# Proteins in the culture supernatant of human THP-1 monocytic cells before TNF plus cycloheximide [1-279 of 1956]

THP-1 is a human monocytic leukaemia cell line widely used as a model of monocytes and macrophages. Here the proteins released into the culture medium were concentrated and identified by label-free mass spectrometry. This sample is the starting point of a time course in which cell death was induced with tumour necrosis factor (TNF) together with the protein synthesis inhibitor cycloheximide.

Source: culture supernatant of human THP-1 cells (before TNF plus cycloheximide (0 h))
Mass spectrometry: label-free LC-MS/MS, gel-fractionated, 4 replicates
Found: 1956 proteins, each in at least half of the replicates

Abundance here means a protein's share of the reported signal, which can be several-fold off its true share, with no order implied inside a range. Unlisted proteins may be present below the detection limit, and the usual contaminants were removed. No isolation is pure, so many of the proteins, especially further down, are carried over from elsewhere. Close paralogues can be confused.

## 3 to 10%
ACTG1 (Actin, cytoplasmic 2) [P63261]; usual location: cytoplasm and cytoskeleton
GAPDH (Glyceraldehyde-3-phosphate dehydrogenase) [P04406]; usual location: cytoplasm and cytosol
PFN1 (Profilin-1) [P07737]; usual location: cytoplasm and cytoskeleton
PPIA (Peptidyl-prolyl cis-trans isomerase A) [P62937]; usual location: cytoplasm and secreted

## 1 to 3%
ALDOA (Fructose-bisphosphate aldolase A) [P04075]; usual location: cytoplasm and myofibril
CFL1 (Cofilin-1) [P23528]; usual location: nucleus and cytoplasm
CLIC1 (Chloride intracellular channel protein 1) [O00299]; usual location: nucleus and cytoplasm
EEF1A1/EEF1A1P5 (Elongation factor 1-alpha 1) [P68104]; usual location: cytoplasm and nucleus
ENO1 (Alpha-enolase) [P06733]; usual location: cytoplasm and cell membrane
H2AC18/H2AC20/H2AC11/… (Histone H2A type 2-A) [Q6FI13]; usual location: nucleus and chromosome
LDHB (L-lactate dehydrogenase B chain) [P07195]; usual location: cytoplasm and mitochondrion
PPIB (Peptidyl-prolyl cis-trans isomerase B) [P23284]; usual location: virion and endoplasmic reticulum
S100A9 (Protein S100-A9) [P06702]; usual location: secreted and cytoplasm
TPI1 (Triosephosphate isomerase) [P60174]; usual location: cytoplasm

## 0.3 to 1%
ALDOC (Fructose-bisphosphate aldolase C) [P09972]
ARHGDIA (Rho GDP-dissociation inhibitor 1) [P52565]; usual location: cytoplasm
ARHGDIB (Rho GDP-dissociation inhibitor 2) [P52566]; usual location: cytoplasm and cytosol
ARPC4 (Actin-related protein 2/3 complex subunit 4) [P59998]; usual location: cytoplasm and cytoskeleton
B2M (Beta-2-microglobulin) [P61769]; usual location: secreted and cell surface
CALM3/CALM2/CALM1 (Calmodulin-3) [P0DP25]; usual location: cytoplasm and cytoskeleton
CAP1 (Adenylyl cyclase-associated protein 1) [Q01518]; usual location: cell membrane
CTSG (Cathepsin G) [P08311]; usual location: cell membrane and cytoplasmic granule
DUT (Deoxyuridine 5'-triphosphate nucleotidohydrolase, mitochondrial) [P33316]; usual location: nucleus and mitochondrion
GOLM1 (Golgi membrane protein 1) [Q8NBJ4]; usual location: Golgi
GSTP1 (Glutathione S-transferase P) [P09211]; usual location: cytoplasm and mitochondrion
H2BC3/H2BC21/H2BC17/… (Histone H2B type 1-B) [P33778]; usual location: nucleus and chromosome
H4C1 (Histone H4) [P62805]; usual location: nucleus and chromosome
HNRNPC (Heterogeneous nuclear ribonucleoproteins C1/C2) [P07910]; usual location: nucleus
HNRNPD (Heterogeneous nuclear ribonucleoprotein D0) [Q14103]; usual location: nucleus and cytoplasm
HSP90AA1 (Heat shock protein HSP 90-alpha) [P07900]; usual location: nucleus and cytoplasm
LDHA (L-lactate dehydrogenase A chain) [P00338]; usual location: cytoplasm
LGALS1 (Galectin-1) [P09382]; usual location: secreted and extracellular space
LYZ (Lysozyme C) [P61626]; usual location: secreted
MDH1 (Malate dehydrogenase, cytoplasmic) [P40925]; usual location: cytoplasm and cytosol
MDH2 (Malate dehydrogenase, mitochondrial) [P40926]; usual location: mitochondrion
NME1 (Nucleoside diphosphate kinase A) [P15531]; usual location: cytoplasm and nucleus
PGAM1 (Phosphoglycerate mutase 1) [P18669]
PGD (6-phosphogluconate dehydrogenase, decarboxylating) [P52209]; usual location: cytoplasm
PGK1 (Phosphoglycerate kinase 1) [P00558]; usual location: cytoplasm and cytosol
PKM (Pyruvate kinase PKM) [P14618]; usual location: cytoplasm and nucleus
PPT1 (Palmitoyl-protein thioesterase 1) [P50897]; usual location: lysosome and secreted
PRTN3 (Myeloblastin) [P24158]; usual location: cytoplasmic granule and secreted
PTMA (Prothymosin alpha) [P06454]; usual location: nucleus
S100A8 (Protein S100-A8) [P05109]; usual location: secreted and cytoplasm
STMN1 (Stathmin) [P16949]; usual location: cytoplasm and cytoskeleton
TUBA1B (Tubulin alpha-1B chain) [P68363]; usual location: cytoplasm and cytoskeleton
TXN (Thioredoxin) [P10599]; usual location: nucleus and cytoplasm
YWHAB (14-3-3 protein beta/alpha) [P31946]; usual location: cytoplasm and melanosome
YWHAE (14-3-3 protein epsilon) [P62258]; usual location: nucleus and cytoplasm
YWHAZ (14-3-3 protein zeta/delta) [P63104]; usual location: cytoplasm and melanosome

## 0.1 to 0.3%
ABRACL (Costars family protein ABRACL) [Q9P1F3]
ACTC1/ACTA2/ACTG2 (Actin, alpha cardiac muscle 1) [P68032]; usual location: cytoplasm and cytoskeleton
ACTN1 (Alpha-actinin-1) [P12814]; usual location: cytoplasm and cytoskeleton
ACTN4 (Alpha-actinin-4) [O43707]; usual location: nucleus and cytoplasm
ACTR2 (Actin-related protein 2) [P61160]; usual location: cytoplasm and cytoskeleton
ACTR3 (Actin-related protein 3) [P61158]; usual location: cytoplasm and cytoskeleton
AHCY (Adenosylhomocysteinase) [P23526]; usual location: cytoplasm and melanosome
AK2 (Adenylate kinase 2, mitochondrial) [P54819]; usual location: mitochondrion
AMY2A/AMY2B/AMY1A/… (Pancreatic alpha-amylase) [P04746]; usual location: secreted and extracellular space
ANP32A (Acidic leucine-rich nuclear phosphoprotein 32 family member A) [P39687]; usual location: nucleus and cytoplasm
ARF1/ARF3 (ADP-ribosylation factor 1) [P84077]; usual location: Golgi and synapse
ARPC2 (Actin-related protein 2/3 complex subunit 2) [O15144]; usual location: cytoplasm and cytoskeleton
ARPC3 (Actin-related protein 2/3 complex subunit 3) [O15145]; usual location: cytoplasm and cytoskeleton
AZU1 (Azurocidin) [P20160]; usual location: cytoplasmic granule membrane
C4A/C4B (Complement C4-A) [P0C0L4]; usual location: secreted and synapse
CALR (Calreticulin) [P27797]; usual location: endoplasmic reticulum and cytoplasm
CAPZA1 (F-actin-capping protein subunit alpha-1) [P52907]; usual location: cytoplasm and cytoskeleton
CAPZB (F-actin-capping protein subunit beta) [P47756]; usual location: cytoplasm and cytoskeleton
CES1 (Liver carboxylesterase 1) [P23141]; usual location: endoplasmic reticulum and cytoplasm
CFD (Complement factor D) [P00746]; usual location: secreted
CHI3L1 (Chitinase-3-like protein 1) [P36222]; usual location: secreted and extracellular space
CLEC3B (Tetranectin) [P05452]; usual location: secreted
CS (Citrate synthase, mitochondrial) [O75390]; usual location: mitochondrion
CST3 (Cystatin-C) [P01034]; usual location: secreted
EEF1B2 (Elongation factor 1-beta) [P24534]
EEF1G (Elongation factor 1-gamma) [P26641]
EEF2 (Elongation factor 2) [P13639]; usual location: cytoplasm and nucleus
EIF4A1 (Eukaryotic initiation factor 4A-I) [P60842]; usual location: cytoplasm and perinuclear region
EIF5A/EIF5AL1/EIF5A2 (Eukaryotic translation initiation factor 5A-1) [P63241]; usual location: cytoplasm and nucleus
ELANE (Neutrophil elastase) [P08246]; usual location: cytoplasmic vesicle and phagosome
ERP29 (Endoplasmic reticulum resident protein 29) [P30040]; usual location: endoplasmic reticulum and melanosome
FH (Fumarate hydratase, mitochondrial) [P07954]; usual location: mitochondrion and cytoplasm
GDI2 (Rab GDP dissociation inhibitor beta) [P50395]; usual location: cytoplasm and membrane
GLOD4 (Glyoxalase domain-containing protein 4) [Q9HC38]; usual location: mitochondrion
GPI (Glucose-6-phosphate isomerase) [P06744]; usual location: cytoplasm and secreted
H2AX/H2AC1 (Histone H2AX) [P16104]; usual location: nucleus and chromosome
H3C15 (Histone H3.2) [Q71DI3]; usual location: nucleus and chromosome
HNRNPA1/HNRNPA1L2 (Heterogeneous nuclear ribonucleoprotein A1) [P09651]; usual location: nucleus and cytoplasm
HNRNPA2B1 (Heterogeneous nuclear ribonucleoproteins A2/B1) [P22626]; usual location: nucleus and nucleoplasm
HNRNPK (Heterogeneous nuclear ribonucleoprotein K) [P61978]; usual location: cytoplasm and nucleus
HNRNPU (Heterogeneous nuclear ribonucleoprotein U) [Q00839]; usual location: nucleus and chromosome
HSP90AB1 (Heat shock protein HSP 90-beta) [P08238]; usual location: cytoplasm and melanosome
HSP90B1 (Endoplasmin) [P14625]; usual location: endoplasmic reticulum and sarcoplasmic reticulum lumen
HSPA4 (Heat shock 70 kDa protein 4) [P34932]; usual location: cytoplasm
HSPA8 (Heat shock cognate 71 kDa protein) [P11142]; usual location: cytoplasm and melanosome
HSPD1 (60 kDa heat shock protein, mitochondrial) [P10809]; usual location: mitochondrion
HSPE1 (10 kDa heat shock protein, mitochondrial) [P61604]; usual location: mitochondrion
IDH1 (Isocitrate dehydrogenase [NADP] cytoplasmic) [O75874]; usual location: cytoplasm and cytosol
LCP1 (Plastin-2) [P13796]; usual location: cytoplasm and cytoskeleton
MAP3K11 (Mitogen-activated protein kinase kinase kinase 11) [Q16584]; usual location: cytoplasm and cytoskeleton
MYL6 (Myosin light polypeptide 6) [P60660]
NCL (Nucleolin) [P19338]; usual location: nucleus and nucleolus
NPM1 (Nucleophosmin) [P06748]; usual location: nucleus and nucleolus
OLA1 (Obg-like ATPase 1) [Q9NTK5]; usual location: cytoplasm and nucleus
P4HB (Protein disulfide-isomerase) [P07237]; usual location: endoplasmic reticulum and melanosome
PA2G4 (Proliferation-associated protein 2G4) [Q9UQ80]; usual location: cytoplasm and nucleus
PARK7 (Parkinson disease protein 7) [Q99497]; usual location: cell membrane and cytoplasm
PCBP1 (Poly(rC)-binding protein 1) [Q15365]; usual location: nucleus and cytoplasm
PCNA (Proliferating cell nuclear antigen) [P12004]; usual location: nucleus
PDIA6 (Protein disulfide-isomerase A6) [Q15084]; usual location: endoplasmic reticulum and cell membrane
PEBP1 (Phosphatidylethanolamine-binding protein 1) [P30086]; usual location: cytoplasm
PNP (Purine nucleoside phosphorylase) [P00491]; usual location: cytoplasm
PRDX2 (Peroxiredoxin-2) [P32119]; usual location: cytoplasm
PRDX5 (Peroxiredoxin-5, mitochondrial) [P30044]; usual location: mitochondrion and cytoplasm
PRDX6 (Peroxiredoxin-6) [P30041]; usual location: cytoplasm and lysosome
PSMA1 (Proteasome subunit alpha type-1) [P25786]; usual location: cytoplasm and nucleus
PSMA2 (Proteasome subunit alpha type-2) [P25787]; usual location: cytoplasm and nucleus
PSMA5 (Proteasome subunit alpha type-5) [P28066]; usual location: cytoplasm and nucleus
PSMA6 (Proteasome subunit alpha type-6) [P60900]; usual location: cytoplasm and nucleus
PSMA7 (Proteasome subunit alpha type-7) [O14818]; usual location: cytoplasm and nucleus
PSMB1 (Proteasome subunit beta type-1) [P20618]; usual location: cytoplasm and nucleus
PSMB2 (Proteasome subunit beta type-2) [P49721]; usual location: cytoplasm and nucleus
PSMB3 (Proteasome subunit beta type-3) [P49720]; usual location: cytoplasm and nucleus
PSME1 (Proteasome activator complex subunit 1) [Q06323]
PSME2 (Proteasome activator complex subunit 2) [Q9UL46]
RAB7A (Ras-related protein Rab-7a) [P51149]; usual location: cytoplasmic vesicle and phagosome membrane
RACK1 (Small ribosomal subunit protein RACK1) [P63244]; usual location: cell membrane and cytoplasm
RAP1B/RAP1BL (Ras-related protein Rap-1b) [P61224]; usual location: cell membrane and cytoplasm
RBM8A (RNA-binding protein 8A) [Q9Y5S9]; usual location: nucleus and cytoplasm
RPL11 (Large ribosomal subunit protein uL5) [P62913]; usual location: nucleus and nucleolus
RPL12 (Large ribosomal subunit protein uL11) [P30050]; usual location: cytoplasm
RPLP0/RPLP0P6 (Large ribosomal subunit protein uL10) [P05388]; usual location: nucleus and cytoplasm
RPS12 (Small ribosomal subunit protein eS12) [P25398]; usual location: cytoplasm and nucleus
RPS3 (Small ribosomal subunit protein uS3) [P23396]; usual location: cytoplasm and nucleus
RPS7 (Small ribosomal subunit protein eS7) [P62081]; usual location: cytoplasm and cytoskeleton
RPSA (Small ribosomal subunit protein uS2) [P08865]; usual location: cell membrane and cytoplasm
S100A11 (Protein S100-A11) [P31949]; usual location: cytoplasm and nucleus
SERPINB1 (Leukocyte elastase inhibitor) [P30740]; usual location: secreted and cytoplasm
SET/SETSIP (Protein SET) [Q01105]; usual location: cytoplasm and cytosol
SF3B3 (Splicing factor 3B subunit 3) [Q15393]; usual location: nucleus
SNRPE (Small nuclear ribonucleoprotein E) [P62304]; usual location: cytoplasm and cytosol
SOD1 (Superoxide dismutase [Cu-Zn]) [P00441]; usual location: cytoplasm and nucleus
SRGN (Serglycin) [P10124]; usual location: cytoplasmic granule and cytolytic granule
SRP14 (Signal recognition particle 14 kDa protein) [P37108]; usual location: cytoplasm
SYNCRIP (Heterogeneous nuclear ribonucleoprotein Q) [O60506]; usual location: cytoplasm and microsome
TKT (Transketolase) [P29401]
TKTL1 (Transketolase-like protein 1) [P51854]; usual location: cytoplasm
TPT1 (Translationally-controlled tumor protein) [P13693]; usual location: cytoplasm
TSN (Translin) [Q15631]; usual location: cytoplasm and nucleus
TUBB (Tubulin beta chain) [P07437]; usual location: cytoplasm and cytoskeleton
UBA52 (Ubiquitin-ribosomal protein eL40 fusion protein) [P62987]; usual location: cytoplasm and nucleus
UBE2L3 (Ubiquitin-conjugating enzyme E2 L3) [P68036]; usual location: nucleus and cytoplasm
UBE2N/UBE2NL (Ubiquitin-conjugating enzyme E2 N) [P61088]; usual location: nucleus and cytoplasm
YWHAG (14-3-3 protein gamma) [P61981]; usual location: cytoplasm and cytosol
YWHAH (14-3-3 protein eta) [Q04917]
YWHAQ (14-3-3 protein theta) [P27348]; usual location: cytoplasm

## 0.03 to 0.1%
ACAT2 (Acetyl-CoA acetyltransferase, cytosolic) [Q9BWD1]; usual location: cytoplasm and cytosol
ACLY (ATP-citrate synthase) [P53396]; usual location: cytoplasm and cytosol
ADSS2 (Adenylosuccinate synthetase isozyme 2) [P30520]; usual location: cytoplasm and mitochondrion
AHSA1 (Activator of 90 kDa heat shock protein ATPase homolog 1) [O95433]; usual location: cytoplasm and cytosol
APEX1 (DNA repair nuclease/redox regulator APEX1) [P27695]; usual location: nucleus and nucleolus
APP (Amyloid-beta precursor protein) [P05067]; usual location: cell membrane and membrane
APRT (Adenine phosphoribosyltransferase) [P07741]; usual location: cytoplasm
ARPC5 (Actin-related protein 2/3 complex subunit 5) [O15511]; usual location: cytoplasm and cytoskeleton
ASS1 (Argininosuccinate synthase) [P00966]; usual location: cytoplasm and cytosol
ATP5F1B (ATP synthase F(1) complex subunit beta, mitochondrial) [P06576]; usual location: mitochondrion
BANF1 (Barrier-to-autointegration factor) [O75531]; usual location: nucleus and chromosome
BLMH (Bleomycin hydrolase) [Q13867]; usual location: cytoplasm and cytoplasmic granule
C1QBP (Complement component 1 Q subcomponent-binding protein, mitochondrial) [Q07021]; usual location: mitochondrion and nucleus
C3 (Complement C3) [P01024]; usual location: secreted and cell surface
CA2 (Carbonic anhydrase 2) [P00918]; usual location: cytoplasm and cell membrane
CACYBP (Calcyclin-binding protein) [Q9HB71]; usual location: nucleus and cytoplasm
CAT (Catalase) [P04040]; usual location: peroxisome
CBX3 (Chromobox protein homolog 3) [Q13185]; usual location: nucleus
CDC42 (Cell division control protein 42 homolog) [P60953]; usual location: cell membrane and cytoplasm
CKB (Creatine kinase B-type) [P12277]; usual location: cytoplasm and cytosol
CLSTN1 (Calsyntenin-1) [O94985]; usual location: postsynaptic cell membrane and endoplasmic reticulum
CLTC (Clathrin heavy chain 1) [Q00610]; usual location: cytoplasmic vesicle membrane and membrane
CNPY2 (Protein canopy homolog 2) [Q9Y2B0]; usual location: endoplasmic reticulum
COL3A1 (Collagen alpha-1(III) chain) [P02461]; usual location: secreted and extracellular space
CTSD (Cathepsin D) [P07339]; usual location: lysosome and melanosome
CUTA (Protein CutA) [O60888]
CYRIB (CYFIP-related Rac1 interactor B) [Q9NUQ9]; usual location: membrane and mitochondrion
DDT/DDTL (D-dopachrome decarboxylase) [P30046]; usual location: cytoplasm
DDX6 (Probable ATP-dependent RNA helicase DDX6) [P26196]; usual location: cytoplasm and p-body
ECH1 (Delta(3,5)-Delta(2,4)-dienoyl-CoA isomerase, mitochondrial) [Q13011]; usual location: mitochondrion and peroxisome
ECHS1 (Enoyl-CoA hydratase, mitochondrial) [P30084]; usual location: mitochondrion
EEF1D (Elongation factor 1-delta) [P29692]; usual location: nucleus
EIF2S1 (Eukaryotic translation initiation factor 2 subunit 1) [P05198]; usual location: cytoplasm and stress granule
EIF6 (Eukaryotic translation initiation factor 6) [P56537]; usual location: cytoplasm and nucleus
ESD (S-formylglutathione hydrolase) [P10768]; usual location: cytoplasm and cytoplasmic vesicle
FAH (Fumarylacetoacetase) [P16930]
FASN (Fatty acid synthase) [P49327]; usual location: cytoplasm and melanosome
FKBP1A (Peptidyl-prolyl cis-trans isomerase FKBP1A) [P62942]; usual location: cytoplasm and cytosol
FLNA (Filamin-A) [P21333]; usual location: cytoplasm and cell cortex
FSIP2 (Fibrous sheath-interacting protein 2) [Q5CZC0]
FTL (Ferritin light chain) [P02792]; usual location: cytoplasmic vesicle and autophagosome
GANAB (Neutral alpha-glucosidase AB) [Q14697]; usual location: endoplasmic reticulum and Golgi
GLRX3 (Glutaredoxin-3) [O76003]; usual location: cytoplasm and cytosol
GMFB (Glia maturation factor beta) [P60983]
GSTM3 (Glutathione S-transferase Mu 3) [P21266]; usual location: cytoplasm
GSTO1 (Glutathione S-transferase omega-1) [P78417]; usual location: cytoplasm and cytosol
HAT1 (Histone acetyltransferase type B catalytic subunit) [O14929]; usual location: nucleus and mitochondrion
HLA-A (HLA class I histocompatibility antigen, A alpha chain) [P04439]; usual location: cell membrane and endoplasmic reticulum
HMGB1 (High mobility group protein B1) [P09429]; usual location: nucleus and chromosome
HNRNPA3 (Heterogeneous nuclear ribonucleoprotein A3) [P51991]; usual location: nucleus
HNRNPF (Heterogeneous nuclear ribonucleoprotein F) [P52597]; usual location: nucleus and nucleoplasm
HNRNPH1 (Heterogeneous nuclear ribonucleoprotein H) [P31943]; usual location: nucleus and nucleoplasm
HPRT1 (Hypoxanthine-guanine phosphoribosyltransferase) [P00492]; usual location: cytoplasm
HSPA5 (Endoplasmic reticulum chaperone BiP) [P11021]; usual location: endoplasmic reticulum and melanosome
HSPB1 (Heat shock protein beta-1) [P04792]; usual location: cytoplasm and nucleus
IDH2 (Isocitrate dehydrogenase [NADP], mitochondrial) [P48735]; usual location: mitochondrion
IFT25 (Intraflagellar transport protein 25 homolog) [Q9Y547]; usual location: cell projection and cilium
ILF2 (Interleukin enhancer-binding factor 2) [Q12905]; usual location: nucleus and nucleolus
IPO5 (Importin-5) [O00410]; usual location: cytoplasm and nucleus
IQGAP1 (Ras GTPase-activating-like protein IQGAP1) [P46940]; usual location: cell membrane and nucleus
KPNB1 (Importin subunit beta-1) [Q14974]; usual location: cytoplasm and nucleus
MAPRE1 (Microtubule-associated protein RP/EB family member 1) [Q15691]; usual location: cytoplasm and cytoskeleton
MAT2A (S-adenosylmethionine synthase isoform type-2) [P31153]
MTHFD1 (C-1-tetrahydrofolate synthase, cytoplasmic) [P11586]; usual location: cytoplasm
MTPN (Myotrophin) [P58546]; usual location: cytoplasm and nucleus
MYDGF (Myeloid-derived growth factor) [Q969H8]; usual location: secreted and endoplasmic reticulum
MYH9 (Myosin-9) [P35579]; usual location: cytoplasm and cytoskeleton
MYL12B/MYL9 (Myosin regulatory light chain 12B) [O14950]
NAP1L1 (Nucleosome assembly protein 1-like 1) [P55209]; usual location: nucleus and melanosome
NAXE (NAD(P)H-hydrate epimerase) [Q8NCW5]; usual location: mitochondrion and secreted
NME2 (Nucleoside diphosphate kinase B) [P22392]; usual location: cytoplasm and cell projection
NUCB2 (Nucleobindin-2) [P80303]; usual location: Golgi and membrane
NUDT5 (ADP-sugar pyrophosphatase) [Q9UKK9]; usual location: nucleus
PCBP2 (Poly(rC)-binding protein 2) [Q15366]; usual location: nucleus and cytoplasm
PDIA3 (Protein disulfide-isomerase A3) [P30101]; usual location: endoplasmic reticulum and melanosome
PFDN2 (Prefoldin subunit 2) [Q9UHV9]; usual location: nucleus and cytoplasm
PFDN5 (Prefoldin subunit 5) [Q99471]; usual location: nucleus and cytoplasm
PGLS (6-phosphogluconolactonase) [O95336]; usual location: cytoplasm
PPA1 (Inorganic pyrophosphatase) [Q15181]; usual location: cytoplasm
PPA2 (Inorganic pyrophosphatase 2, mitochondrial) [Q9H2U2]; usual location: mitochondrion
PPIC (Peptidyl-prolyl cis-trans isomerase C) [P45877]; usual location: cytoplasm
PPIF (Peptidyl-prolyl cis-trans isomerase F, mitochondrial) [P30405]; usual location: mitochondrion
PPIH (Peptidyl-prolyl cis-trans isomerase H) [O43447]; usual location: nucleus and cytoplasm
PRDX3 (Thioredoxin-dependent peroxide reductase, mitochondrial) [P30048]; usual location: mitochondrion and cytoplasm
PSMB10 (Proteasome subunit beta type-10) [P40306]; usual location: cytoplasm and nucleus
PSMB4 (Proteasome subunit beta type-4) [P28070]; usual location: cytoplasm and nucleus
PSMB8 (Proteasome subunit beta type-8) [P28062]; usual location: cytoplasm and nucleus
PSMB9 (Proteasome subunit beta type-9) [P28065]; usual location: cytoplasm and nucleus
PTBP1 (Polypyrimidine tract-binding protein 1) [P26599]; usual location: nucleus
PYCARD (Apoptosis-associated speck-like protein containing a CARD) [Q9ULZ3]; usual location: cytoplasm and inflammasome
PYGL (Glycogen phosphorylase, liver form) [P06737]; usual location: cytoplasm and cytosol
RAB1A (Ras-related protein Rab-1A) [P62820]; usual location: Golgi and endoplasmic reticulum
RAC2 (Ras-related C3 botulinum toxin substrate 2) [P15153]; usual location: cytoplasm
RANBP1 (Ran-specific GTPase-activating protein) [P43487]
RBBP4 (Histone-binding protein RBBP4) [Q09028]; usual location: nucleus and chromosome
RBMX (RNA-binding motif protein, X chromosome) [P38159]; usual location: nucleus
RNASET2 (Ribonuclease T2) [O00584]; usual location: secreted and lysosome
RNH1 (Ribonuclease inhibitor) [P13489]; usual location: cytoplasm and nucleus
RPL14 (Large ribosomal subunit protein eL14) [P50914]; usual location: cytoplasm
RPL31 (Large ribosomal subunit protein eL31) [P62899]; usual location: cytoplasm
RPL5 (Large ribosomal subunit protein uL18) [P46777]; usual location: cytoplasm and nucleus
RPLP2 (Large ribosomal subunit protein P2) [P05387]
RPS17 (Small ribosomal subunit protein eS17) [P08708]; usual location: cytoplasm and nucleus
RPS24 (Small ribosomal subunit protein eS24) [P62847]; usual location: cytoplasm and nucleus
RPS8 (Small ribosomal subunit protein eS8) [P62241]; usual location: cytoplasm and membrane
SERBP1 (SERPINE1 mRNA-binding protein 1) [Q8NC51]; usual location: cytoplasm and nucleus
SH3BGRL (Adapter SH3BGRL) [O75368]; usual location: cytoplasm and cytosol
SH3BGRL3 (SH3 domain-binding glutamic acid-rich-like protein 3) [Q9H299]; usual location: cytoplasm and cytosol
SKP1 (S-phase kinase-associated protein 1) [P63208]
SNRPD1 (Small nuclear ribonucleoprotein Sm D1) [P62314]; usual location: cytoplasm and cytosol
SNRPD2 (Small nuclear ribonucleoprotein Sm D2) [P62316]; usual location: cytoplasm and cytosol
SRM (Spermidine synthase) [P19623]
SSB (Lupus La protein) [P05455]; usual location: nucleus
ST13/ST13P4/ST13P5 (Hsc70-interacting protein) [P50502]; usual location: cytoplasm
TAGLN2 (Transgelin-2) [P37802]
TCF7L1 (Transcription factor 7-like 1) [Q9HCS4]; usual location: nucleus
TMSB4X (Thymosin beta-4) [P62328]; usual location: cytoplasm and cytoskeleton
TWF2 (Twinfilin-2) [Q6IBS0]; usual location: cytoplasm and cytoskeleton
UBA1 (Ubiquitin-like modifier-activating enzyme 1) [P22314]; usual location: cytoplasm and mitochondrion
UBE2I (SUMO-conjugating enzyme UBC9) [P63279]; usual location: nucleus and cytoplasm
VCL (Vinculin) [P18206]; usual location: cell membrane and cell junction
VCP (Transitional endoplasmic reticulum ATPase) [P55072]; usual location: cytoplasm and cytosol
YBX1 (Y-box-binding protein 1) [P67809]; usual location: cytoplasm and nucleus

Abundant cytosolic proteins lead the list: actin, profilin-1, cofilin-1, cyclophilin A and glycolytic enzymes such as GAPDH, aldolase A, triosephosphate isomerase and enolase, along with core histones. Their presence in a supernatant usually reflects leakage or release from cells that have died or been damaged. Myeloid granule and secretory proteins typical of monocytic cells, including S100A8, S100A9, proteinase 3 (myeloblastin), cathepsin G and lysozyme, were also detected.